# LOC100193340 – Pyrophosphate--fructose 6-phosphate 1-phosphotransferase subunit alpha in Zea mays [A0A096S0J0]

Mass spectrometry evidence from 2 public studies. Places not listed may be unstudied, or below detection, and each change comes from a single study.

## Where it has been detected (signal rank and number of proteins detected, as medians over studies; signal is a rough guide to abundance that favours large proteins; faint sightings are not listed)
- root: rank 1300 of 5200 (1 study)

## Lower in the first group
- drought (40% field capacity) vs ambient moisture (80% field capacity), both with autoclaved inoculum, in roots of greenhouse-grown maize plants inoculated with Andropogon virginicus soil rhizobiota: 1.5× (n=3)
- low nitrogen (10% N) vs high nitrogen (100% N), in roots of popcorn inbred line P2 (high nitrogen use efficiency) at V6 stage: quantified only in P2 high N (n=3)
- low nitrogen (10% N) vs high nitrogen (100% N), in roots of popcorn inbred line L80 (low nitrogen use efficiency) at V6 stage: quantified only in L80 high N (n=3)